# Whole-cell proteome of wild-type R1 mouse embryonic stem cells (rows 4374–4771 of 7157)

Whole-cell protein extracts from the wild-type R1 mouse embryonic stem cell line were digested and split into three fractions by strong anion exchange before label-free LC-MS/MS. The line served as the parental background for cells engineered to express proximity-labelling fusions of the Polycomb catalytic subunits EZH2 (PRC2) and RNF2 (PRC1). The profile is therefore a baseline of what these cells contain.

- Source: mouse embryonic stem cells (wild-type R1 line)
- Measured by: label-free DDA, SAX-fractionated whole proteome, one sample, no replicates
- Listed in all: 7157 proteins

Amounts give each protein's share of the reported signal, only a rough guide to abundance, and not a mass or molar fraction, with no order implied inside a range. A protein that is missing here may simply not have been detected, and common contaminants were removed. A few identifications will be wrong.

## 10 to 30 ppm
gene name	name
Aagab	Alpha- and gamma-adaptin-binding protein p34
Acsf3	Malonate--CoA ligase ACSF3, mitochondrial
Akr1e2	1,5-anhydro-D-fructose reductase
Aldh5a1	Succinate-semialdehyde dehydrogenase, mitochondrial
Alkbh3	Alpha-ketoglutarate-dependent dioxygenase alkB homolog 3
Arid4b	AT-rich interactive domain-containing protein 4B
Arid5b	AT-rich interactive domain-containing protein 5B
Brms1	Breast cancer metastasis-suppressor 1 homolog
Brpf1	Peregrin
Ccdc9	Coiled-coil domain-containing protein 9
Cdk17	Cyclin-dependent kinase 17
Chm	Rab proteins geranylgeranyltransferase component A 1
Cnn2	Calponin-2
Commd10	COMM domain-containing protein 10
Coprs	Coordinator of PRMT5 and differentiation stimulator
Coq8a	Atypical kinase COQ8A, mitochondrial
Dlc1	Rho GTPase-activating protein 7
Fars2	Phenylalanine--tRNA ligase, mitochondrial
Fbxo3	F-box only protein 3
Fmnl1	Formin-like protein 1
Glb1	Beta-galactosidase
Gmpr2	GMP reductase 2
Gna14	Guanine nucleotide-binding protein subunit alpha-14
Ifitm3	Interferon-induced transmembrane protein 3
Inpp5f	Phosphatidylinositide phosphatase SAC2
Ipo13	Importin-13
Irf2bp2	Interferon regulatory factor 2-binding protein 2
Kit	Mast/stem cell growth factor receptor Kit
Lsr	Lipolysis-stimulated lipoprotein receptor
Map7	Ensconsin
Med25	Mediator of RNA polymerase II transcription subunit 25
Mettl15	12S rRNA N(4)-cytidine methyltransferase METTL15
Miga1	Mitoguardin 1
Mrpl42	Large ribosomal subunit protein mL42
Mrpl57	Large ribosomal subunit protein mL63
Mtbp	Mdm2-binding protein
Nmnat1	Nicotinamide/nicotinic acid mononucleotide adenylyltransferase 1
Npepl1	Probable aminopeptidase NPEPL1
Nup62cl	Nucleoporin 62 C-terminal like
Pgap1	GPI inositol-deacylase
Pgm2l1	Glucose 1,6-bisphosphate synthase
Pgs1	CDP-diacylglycerol--glycerol-3-phosphate 3-phosphatidyltransferase, mitochondrial
Plekha1	Pleckstrin homology domain-containing family A member 1
Polr3g	DNA-directed RNA polymerase III subunit RPC7
Q3U6N9	UPF0488 protein C8orf33 homolog
Qrsl1	Glutamyl-tRNA(Gln) amidotransferase subunit A, mitochondrial
Rab31	Ras-related protein Rab-31
Raph1	Ras association (RalGDS/AF-6) and pleckstrin homology domains 1
Riok3	Serine/threonine-protein kinase RIO3
Rps6ka5	Ribosomal protein S6 kinase alpha-5
Rps6kb1	Ribosomal protein S6 kinase beta-1
Scarb2	Lysosome membrane protein 2
Sephs2	Selenide, water dikinase 2
Slc39a4	Zinc transporter ZIP4
Slc7a6os	Probable RNA polymerase II nuclear localization protein SLC7A6OS
Smap2	Stromal membrane-associated protein 2
Smtnl2	Smoothelin-like protein 2
Stk16	Serine/threonine-protein kinase 16
Trappc6b	Trafficking protein particle complex subunit 6B
Trim26	Tripartite motif-containing protein 26
Txnrd3	Thioredoxin reductase 3
Ube2v1	Ubiquitin-conjugating enzyme E2 variant 1
Zranb3	DNA annealing helicase and endonuclease ZRANB3

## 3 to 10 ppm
gene	protein
2310022A10Rik	Uncharacterized protein C19orf47 homolog
4930453N24Rik	Uncharacterized protein C3orf38 homolog
Abhd14b	Putative protein-lysine deacylase ABHD14B
Abi2	Abl interactor 2
Abraxas1	BRCA1-A complex subunit Abraxas 1
Abraxas2	BRISC complex subunit Abraxas 2
Acot2	Acyl-coenzyme A thioesterase 2, mitochondrial
Acss1	Acetyl-coenzyme A synthetase 2-like, mitochondrial
Acyp1	Acylphosphatase-1
Adap1	ArfGAP with dual PH domains 1
Adck1	AarF domain-containing protein kinase 1
Adgrl1	Adhesion G protein-coupled receptor L1
Adnp2	Activity-dependent neuroprotector homeobox protein 2
Aebp2	Zinc finger protein AEBP2
Aen	Apoptosis-enhancing nuclease
Aftph	Aftiphilin
Agap1	Arf-GAP with GTPase, ANK repeat and PH domain-containing protein 1
Agpat1	1-acyl-sn-glycerol-3-phosphate acyltransferase alpha
Ahsa2	Activator of 90 kDa heat shock protein ATPase homolog 2
Akap10	A-kinase anchor protein 10, mitochondrial
Akr1b10	aldose reductase
Aldh1l1	Cytosolic 10-formyltetrahydrofolate dehydrogenase
Aldh3a2	Aldehyde dehydrogenase family 3 member A2
Ampd3	AMP deaminase 3
Aplf	Aprataxin and PNK-like factor
Araf	Serine/threonine-protein kinase A-Raf
Arap1	Arf-GAP with Rho-GAP domain, ANK repeat and PH domain-containing protein 1
Arhgef11	Rho guanine nucleotide exchange factor 11
Ark2n	Protein ARK2N
Arl15	ADP-ribosylation factor-like protein 15
Arl6ip1	ADP-ribosylation factor-like protein 6-interacting protein 1
Atg2a	Autophagy-related protein 2 homolog A
Atn1	Atrophin-1
Atp6ap1	V-type proton ATPase subunit S1
Bltp3a	Bridge-like lipid transfer protein family member 3A
Cask	Peripheral plasma membrane protein CASK
Ccdc160	Coiled-coil domain-containing protein 160
Ccdc50	Coiled-coil domain-containing protein 50
Ccdc77	Coiled-coil domain-containing protein 77
Ccdc86	Coiled-coil domain-containing protein 86
Ccdc90b	Coiled-coil domain-containing protein 90B, mitochondrial
Cct6b	T-complex protein 1 subunit zeta-2
Cdc42bpg	Serine/threonine-protein kinase MRCK gamma
Cdc42ep4	Cdc42 effector protein 4
Cdc45	Cell division control protein 45 homolog
Cdc7	Cell division cycle 7-related protein kinase
Cdca5	Sororin
Cdk5rap1	Mitochondrial tRNA methylthiotransferase CDK5RAP1
Cdyl2	Chromodomain Y-like protein 2
Cenph	Centromere protein H
Cep120	Centrosomal protein of 120 kDa
Cep170	Centrosomal protein of 170 kDa
Cep43	Centrosomal protein 43
Cers5	Ceramide synthase 5
Cfap298	Cilia- and flagella-associated protein 298
Chfr	E3 ubiquitin-protein ligase CHFR
Chid1	Chitinase domain-containing protein 1
Chka	Choline kinase alpha
Chmp3	Charged multivesicular body protein 3
Chn1	N-chimaerin
Ciao3	Cytosolic iron-sulfur assembly component 3
Cisd2	CDGSH iron-sulfur domain-containing protein 2
Ckap2l	Cytoskeleton-associated protein 2-like
Cmc1	COX assembly mitochondrial protein homolog
Cnp	2',3'-cyclic-nucleotide 3'-phosphodiesterase
Cnpy4	Protein canopy homolog 4
Cntrl	Centriolin
Commd1	COMM domain-containing protein 1
Commd4	COMM domain-containing protein 4
Csnk1g3	Casein kinase I isoform gamma-3
Custos	Protein CUSTOS
Cuta	Protein CutA
Cyp4b1	Cytochrome P450 4B1
Cyth2	Cytohesin-2
D2hgdh	D-2-hydroxyglutarate dehydrogenase, mitochondrial
Dapp1	Dual adapter for phosphotyrosine and 3-phosphotyrosine and 3-phosphoinositide
Desi1	Desumoylating isopeptidase 1
Diablo	Diablo IAP-binding mitochondrial protein
Dlg3	Disks large homolog 3
Dock9	Dedicator of cytokinesis protein 9
Dot1l	Histone-lysine N-methyltransferase, H3 lysine-79 specific
Dph2	2-(3-amino-3-carboxypropyl)histidine synthase subunit 2
Dsg2	Desmoglein-2
Dync2li1	Cytoplasmic dynein 2 light intermediate chain 1
Echdc1	Ethylmalonyl-CoA decarboxylase
Efr3a	Protein EFR3 homolog A
Eloa	Elongin-A
Epdr1	Mammalian ependymin-related protein 1
Ercc1	DNA excision repair protein ERCC-1
Ethe1	Persulfide dioxygenase ETHE1, mitochondrial
Exd2	Exonuclease 3'-5' domain-containing protein 2
Fam111a	Serine protease FAM111A
Fam177a1	Protein FAM177A1
Fam98c	Family with sequence similarity 98, member C
Fbxl19	F-box/LRR-repeat protein 19
Fbxo38	F-box only protein 38
Fbxo42	F-box only protein 42
Fer	Tyrosine-protein kinase Fer
Fhip1b	FHF complex subunit HOOK-interacting protein 1B
Fhip2b	FHF complex subunit HOOK-interacting protein 2B
Fhl3	Four and a half LIM domains protein 3
Fig4	Polyphosphoinositide phosphatase
Fkbp11	Peptidyl-prolyl cis-trans isomerase FKBP11
Fn3krp	Ketosamine-3-kinase
Fra10ac1	Protein FRA10AC1 homolog
Fryl	FRY like transcription coactivator
Fuca1	Tissue alpha-L-fucosidase
gag	Gag protein
Gan	Gigaxonin
Gca	Grancalcin
Ggact	Gamma-glutamylaminecyclotransferase
Ggh	Gamma-glutamyl hydrolase
Gipc2	PDZ domain-containing protein GIPC2
Git2	ARF GTPase-activating protein GIT2
Gla	Alpha-galactosidase A
Gm5409	trypsin
Gpat4	Glycerol-3-phosphate acyltransferase 4
Gpbp1	Vasculin
Gprasp2	G-protein coupled receptor-associated sorting protein 2
Gprc5a	Retinoic acid-induced protein 3
Gse1	Genetic suppressor element 1
Gstk1	Glutathione S-transferase kappa 1
Haspin	Serine/threonine-protein kinase haspin
Hdac4	Histone deacetylase 4
Hif1an	Hypoxia-inducible factor 1-alpha inhibitor
Hint3	Adenosine 5'-monophosphoramidase HINT3
Ice2	Little elongation complex subunit 2
Ift20	Intraflagellar transport protein 20 homolog
Ift46	Intraflagellar transport protein 46 homolog
Ikbkg	NF-kappa-B essential modulator
Ino80c	INO80 complex subunit C
Inpp5b	Type II inositol 1,4,5-trisphosphate 5-phosphatase
Kctd5	BTB/POZ domain-containing protein KCTD5
Kdm5a	Lysine-specific demethylase 5A
Keap1	Kelch-like ECH-associated protein 1
Khdc3	KH domain-containing protein 3
Khnyn	Protein KHNYN
Klhl13	Kelch-like protein 13
Kmt5c	Histone-lysine N-methyltransferase KMT5C
Ldah	Lipid droplet-associated hydrolase
Ldb1	LIM domain-binding protein 1
Lemd3	Inner nuclear membrane protein Man1
Lrrc1	Leucine-rich repeat-containing protein 1
Lrrc8d	Volume-regulated anion channel subunit LRRC8D
Maip1	m-AAA protease-interacting protein 1, mitochondrial
Manba	Beta-mannosidase
Map4k5	Mitogen-activated protein kinase kinase kinase kinase 5
Mapk6	Mitogen-activated protein kinase 6
Marf1	Meiosis regulator and mRNA stability factor 1
Mark3	MAP/microtubule affinity-regulating kinase 3
Max	Protein max
Mbtd1	MBT domain-containing protein 1
Mcm10	Protein MCM10 homolog
Mea1	Male-enhanced antigen 1
Med11	Mediator of RNA polymerase II transcription subunit 11
Mideas	Mitotic deacetylase associated SANT domain protein
Mier1	Mesoderm induction early response protein 1
Mis12	Protein MIS12 homolog
Mitd1	MIT domain-containing protein 1
mKIAA0683	Telomere length regulation protein TEL2 homolog
Mmtag2	Multiple myeloma tumor-associated protein 2 homolog
Morc1	MORC family CW-type zinc finger protein 1
Mospd2	Motile sperm domain-containing protein 2
Mpg	DNA-3-methyladenine glycosylase
Mrpl14	Large ribosomal subunit protein uL14m
Mrpl33	Large ribosomal subunit protein bL33m
Mrpl43	Large ribosomal subunit protein mL43
Mrpl52	Large ribosomal subunit protein mL52
Mrps11	Small ribosomal subunit protein uS11m
Mrps6	Small ribosomal subunit protein bS6m
Msra	Mitochondrial peptide methionine sulfoxide reductase
Mtarc2	Mitochondrial amidoxime reducing component 2
Mtatp8	ATP synthase F(0) complex subunit 8
Mtfr1l	Mitochondrial fission regulator 1-like
N4bp2l2	NEDD4-binding protein 2-like 2
Nabp1	SOSS complex subunit B2
Naga	Alpha-N-acetylgalactosaminidase
Nagk	N-acetyl-D-glucosamine kinase
Ndufaf4	NADH dehydrogenase [ubiquinone] 1 alpha subcomplex assembly factor 4
Ndufb7	NADH dehydrogenase [ubiquinone] 1 beta subcomplex subunit 7
Nek1	Serine/threonine-protein kinase Nek1
Nek3	Serine/threonine-protein kinase Nek3
Nek7	Serine/threonine-protein kinase Nek7
Nf2	Merlin
Ngrn	Neugrin
Nkapd1	NKAP domain containing 1
Nradd	Death domain-containing membrane protein NRADD
Nsun4	5-cytosine rRNA methyltransferase NSUN4
Nudt1	Oxidized purine nucleoside triphosphate hydrolase
Ogfod3	2-oxoglutarate and iron-dependent oxygenase domain-containing protein 3
Otud5	OTU domain-containing protein 5
Otud7b	OTU domain-containing protein 7B
Oxa1l	Mitochondrial inner membrane protein OXA1L
P4ha2	Prolyl 4-hydroxylase subunit alpha-2
Padi2	Protein-arginine deiminase type-2
Palm	Paralemmin-1
Pard6b	Partitioning defective 6 homolog beta
Parp14	Protein mono-ADP-ribosyltransferase PARP14
Pde4d	3',5'-cyclic-AMP phosphodiesterase 4D
Pdss2	All trans-polyprenyl-diphosphate synthase PDSS2
Peak1	Inactive tyrosine-protein kinase PEAK1
Pex3	Peroxisomal biogenesis factor 3
Phf11	PHD finger protein 11
Phlda2	Pleckstrin homology-like domain family A member 2
Piezo1	Piezo-type mechanosensitive ion channel component 1
Pik3cb	Phosphatidylinositol 4,5-bisphosphate 3-kinase catalytic subunit beta isoform
Pip4p1	Type 1 phosphatidylinositol 4,5-bisphosphate 4-phosphatase
Pithd1	PITH domain-containing protein 1
Pla2g12a	Group XIIA secretory phospholipase A2
Pld3	5'-3' exonuclease PLD3
Plekhg5	Pleckstrin homology domain-containing family G member 5
Plin2	Perilipin-2
Polr1f	DNA-directed RNA polymerase I subunit RPA43
Pomp	Proteasome maturation protein
Ppp1r11	E3 ubiquitin-protein ligase PPP1R11
Prmt6	Protein arginine N-methyltransferase 6
Prr12	Proline-rich protein 12
Prxl2a	Peroxiredoxin-like 2A
Ptdss1	Phosphatidylserine synthase 1
Ptgr2	Prostaglandin reductase 2
Pxk	PX domain-containing protein kinase-like protein
Pyroxd1	Pyridine nucleotide-disulfide oxidoreductase domain-containing protein 1
Rab3ip	Rab-3A-interacting protein
Rab4b	Ras-related protein Rab-4B
Rabgef1	Rab5 GDP/GTP exchange factor
Rad1	Cell cycle checkpoint protein RAD1
Ralbp1	RalA-binding protein 1
Ralgapb	Ral GTPase-activating protein subunit beta
Rarg	Retinoic acid receptor gamma
Rbsn	Rabenosyn-5
Recql5	ATP-dependent DNA helicase Q5
Reep4	Receptor expression-enhancing protein 4
Rela	Transcription factor p65
Renbp	N-acylglucosamine 2-epimerase
Rlf	Rearranged L-myc fusion sequence
Rnf220	E3 ubiquitin-protein ligase Rnf220
Rnf25	E3 ubiquitin-protein ligase RNF25
Rnf7	RING-box protein 2
Rpp25l	Ribonuclease P protein subunit p25-like protein
Rpusd3	Mitochondrial mRNA pseudouridine synthase Rpusd3
Rtel1	Regulator of telomere elongation helicase 1
Rtn3	Reticulon-3
S100a10	Protein S100-A10
Sac3d1	SAC3 domain-containing protein 1
Sacs	Sacsin
Samd1	Sterile alpha motif domain-containing protein 1
Sass6	Spindle assembly abnormal protein 6 homolog
Scamp4	Secretory carrier-associated membrane protein 4
Scarb1	Scavenger receptor class B member 1
Sccpdh	Saccharopine dehydrogenase-like oxidoreductase
Sdcbp	Syntenin-1
Selenof	Selenoprotein F
Septin6	Septin-6
Serpinb6c	Serpinb6c protein
Setd7	Histone-lysine N-methyltransferase SETD7
Sgk3	Serine/threonine-protein kinase Sgk3
Sh2b1	SH2B adapter protein 1
Sh3bp1	SH3 domain-binding protein 1
Shroom2	Protein Shroom2
Slmap	Sarcolemmal membrane-associated protein
Smap1	Stromal membrane-associated protein 1
Snx17	Sorting nexin-17
Snx18	Sorting nexin-18
Snx30	Sorting nexin-30
Snx8	Sorting nexin-8
Sp3	Transcription factor Sp3
Spart	Spartin
Spg11	Spatacsin
Spint2	Kunitz-type protease inhibitor 2
Spns1	Protein spinster homolog 1
Spry4	Protein sprouty homolog 4
Sqle	Squalene monooxygenase
Srxn1	Sulfiredoxin-1
Stat2	Signal transducer and activator of transcription
Steep1	STING ER exit protein
Stx5	Syntaxin-5
Stxbp1	Syntaxin-binding protein 1
Sufu	Suppressor of fused homolog
Supt20h	Transcription factor SPT20 homolog
Supt4h1b/Supt4h1a	Transcription elongation factor SPT4-B
Susd2	Sushi domain-containing protein 2
Synj1	Synaptojanin-1
Tars3	Threonine--tRNA ligase 2, cytoplasmic
Tasor2	Protein TASOR 2
Tax1bp1	Tax1-binding protein 1 homolog
Tbc1d10a	TBC1 domain family member 10A
Tbc1d2	TBC1 domain family member 2A
Terf2ip	Telomeric repeat-binding factor 2-interacting protein 1
Tes	Testin
Tex19.1	Testis-expressed protein 19.1
Thoc7	THO complex subunit 7 homolog
Tinf2	TERF1-interacting nuclear factor 2
Tmco1	Calcium load-activated calcium channel
Tmem147	BOS complex subunit TMEM147
Tor1b	Torsin-1B
Tpst1	Protein-tyrosine sulfotransferase 1
Traf4	TNF receptor-associated factor 4
Tram1	Translocating chain-associated membrane protein 1
Trappc13	Trafficking protein particle complex subunit 13
Trdmt1	tRNA (cytosine(38)-C(5))-methyltransferase
Triap1	TP53-regulated inhibitor of apoptosis 1
Trim32	E3 ubiquitin-protein ligase TRIM32
Trim6	Tripartite motif-containing protein 6
Tsr3	18S rRNA aminocarboxypropyltransferase
Tstd3	Thiosulfate sulfurtransferase/rhodanese-like domain-containing protein 3
Tube1	Tubulin epsilon chain
Tut7	Terminal uridylyltransferase 7
Tyw5	tRNA wybutosine-synthesizing protein 5
Ubap1	Ubiquitin-associated protein 1
Ube2a	Ubiquitin-conjugating enzyme E2 A
Ube2g2	Ubiquitin-conjugating enzyme E2 G2
Ube2t	Ubiquitin-conjugating enzyme E2 T
Unk	RING finger protein unkempt homolog
Uqcc1	Ubiquinol-cytochrome c reductase complex assembly factor 1
Uros	Uroporphyrinogen-III synthase
Usf1	Upstream stimulatory factor 1
Vps37b	Vacuolar protein sorting-associated protein 37B
Vps8	Vacuolar protein sorting-associated protein 8 homolog
Vti1b	Vesicle transport through interaction with t-SNAREs homolog 1B
Wac	WW domain-containing adapter protein with coiled-coil
Wasf1	Actin-binding protein WASF1
Wasf2	Actin-binding protein WASF2
Wbp4	WW domain-binding protein 4
Wdr7	WD repeat-containing protein 7
Wrn	Bifunctional 3'-5' exonuclease/ATP-dependent helicase WRN
Yae1d1	Yae1 domain containing 1
Yeats2	YEATS domain-containing protein 2
Zcchc10	Zinc finger CCHC domain-containing protein 10
Zfp640	KRAB zinc finger protein 6D
Zfp825	Zinc finger protein 825
Zfyve26	Zinc finger FYVE domain-containing protein 26
Zmiz2	Zinc finger MIZ domain-containing protein 2
Znf423	Zinc finger protein 423
Znf654	Zinc finger protein 654
Znf830	Zinc finger protein 830